Chlorocebus sabaeus EZR Ezrin

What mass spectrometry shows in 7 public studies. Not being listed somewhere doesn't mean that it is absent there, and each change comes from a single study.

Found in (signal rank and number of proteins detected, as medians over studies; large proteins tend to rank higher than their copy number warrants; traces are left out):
- COS-7 cells [#52 of 7900 (1 study)]
- Vero E6 cells (Chlorocebus sabaeus with Severe acute respiratory syndrome coronavirus 2) [#53 of 2900 (6 studies, 9 to 300)]
- Vero E6 cells [#150 of 5100 (2 studies, 5 to 300)]